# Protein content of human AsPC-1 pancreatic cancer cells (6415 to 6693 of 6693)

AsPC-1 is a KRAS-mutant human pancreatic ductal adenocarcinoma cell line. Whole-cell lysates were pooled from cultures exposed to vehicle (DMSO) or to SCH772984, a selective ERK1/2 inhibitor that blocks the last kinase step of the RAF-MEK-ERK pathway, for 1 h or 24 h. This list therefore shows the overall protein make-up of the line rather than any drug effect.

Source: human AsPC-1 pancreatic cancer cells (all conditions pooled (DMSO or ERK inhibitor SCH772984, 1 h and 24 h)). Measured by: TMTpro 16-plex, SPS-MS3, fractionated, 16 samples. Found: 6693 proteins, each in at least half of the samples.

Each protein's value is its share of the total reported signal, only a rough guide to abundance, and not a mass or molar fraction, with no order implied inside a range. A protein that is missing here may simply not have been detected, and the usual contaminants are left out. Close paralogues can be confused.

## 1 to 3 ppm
• AGTPBP1
• AKR1C4
• ALG14
• ALKBH4
• ANKIB1
• ANKRD49
• AP4M1
• ARL13B
• ARV1
• ASNSD1
• C2CD2
• C2orf76
• C9orf40
• CDK10
• CENPS
• CEP76
• CHST11
• COP1
• COQ2
• COQ7
• COX18
• CRTC3
• CUEDC1
• FABP2
• FAM168B
• GEN1
• GRPEL2
• HACE1
• HEMK2
• HNF1A
• ITPRIPL2
• JMY
• KANK1
• KLHDC2
• KMT2E
• L3MBTL2
• L3MBTL3
• LDHD
• LRP6
• MATN2
• MBTPS1
• METTL17
• MEX3D
• MFSD1
• MGAM2
• MIEN1
• MKRN1
• MPV17L
• MSL3
• MTERF1
• NAPEPLD
• NDUFAF6
• PAN3
• PEX12
• PGS1
• PHF20L1
• PLK2
• PNPLA8
• POLR2K
• RAB3IL1
• RASSF6
• RLIM
• RNF220
• RSAD1
• RWDD2B
• SAPCD2
• SATB2
• SCLT1
• SELENOK
• SGMS2
• SGPP2
• SIVA1
• SLC25A36
• SLC7A11
• SMIM19
• SNIP1
• SPPL2A
• SSBP4
• TATDN3
• TEAD1
• TFE3
• TGFBR3
• THTPA
• TMEM41B
• TNFAIP1
• TNFRSF1A
• TNS2
• TRAF3IP2
• TTC7A
• TYK2
• UBE3D
• USP30
• ZBTB14
• ZBTB40
• ZFAND3

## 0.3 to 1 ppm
• ABHD18
• ADAT1
• AGA
• AHDC1
• ANKRD16
• ANKRD54
• AP5M1
• ARID3A
• ATF6
• ATG101
• AZI2
• B3GNT9
• BBLN
• BCL7A
• BIN3
• BLOC1S4
• BMPR2
• C1RL
• C2CD2L
• CAMK1D
• CASD1
• CCRL2
• CD68
• CDKN1A
• CDKN3
• CENATAC
• CENPI
• CENPP
• CEP83
• CFAP410
• CHCHD7
• CIAO3
• CLUAP1
• CNEP1R1
• CSNK1G1
• CXXC5
• DENND1A
• DEPDC5
• DERL2
• DFFB
• DGKQ
• DNAJB2
• DNAJC30
• DOLK
• EIF2AK3
• EXTL3
• FAM168A
• FAM86B1/EEF2KMT/FAM86B2/…
• FIRRM
• FOXP4
• FZR1
• GANC
• GARRE1
• GJB2
• GTPBP8
• GZF1
• HRH1
• HSP90AA4P
• IFT57
• IL13RA1
• INO80C
• ITPKB
• KANSL2
• LARP6
• LIMK1
• LIN52
• LRFN4
• MAN2B2
• MAP2K5
• MAZ
• MCRIP2
• METTL2A
• MFSD14B
• MTF1
• MTRFR
• MUS81
• MUTYH
• NAV1
• NDUFAF8
• NEK4
• NET1
• NTAN1
• NTHL1
• OSMR
• P2RX4
• PATZ1
• PCSK6
• PDE1C
• PEAR1
• PERP
• PEX7
• PLCB1
• PLEKHB2
• PLPP3
• PLSCR3
• PMEPA1
• POLR3K
• POM121
• PPP1R12B
• PRELID1
• PRRG1
• PSD4
• PTPRE
• PTPRS
• R3HDM2
• RAB29
• RASAL1
• RNF141
• RNF4
• SAYSD1
• SCAPER
• SEMA4G
• SENP5
• SGO2
• SH2D3A
• SHH/IHH
• SIAH1
• SLC15A4
• SLC25A25
• SLC39A4
• SLC4A11
• SLC9B2
• SLIT3
• SMAD1
• SMIM7
• SOX13
• SPINDOC
• SS18L1
• ST3GAL2
• STK16
• TARS3
• TEDC1
• TMEM147
• TMEM177
• TMEM184A
• TMEM208
• TMEM50B
• TMEM51
• TMPPE
• TNK1
• TNK2
• TOMM40L
• TOPORS
• TTC31
• UBTD2
• VGLL4
• ZDHHC17
• ZFP36
• ZNF195
• ZNF252P-AS1
• ZNF316
• ZNF511
• ZSWIM8

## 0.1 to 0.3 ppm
• ADAT3
• ALPK1
• CAMKMT
• CCNC
• CLEC2B
• CNTROB
• FAM222B
• FBXL4
• GET1
• IFT52
• MAP3K1
• MVB12B
• OSBPL7
• PCNX1
• PLA2G12A
• PLEKHG1
• PLXNA2/PLXNA4
• RBM41
• RMI2
• RNFT1
• SNAPC1
• SPRY1
• TASP1
• TNFSF9
• TTLL5
• VSIG10
• WWC3
• ZC3H12A

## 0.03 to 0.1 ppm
• LSM11
• ZBTB38
• ZFYVE27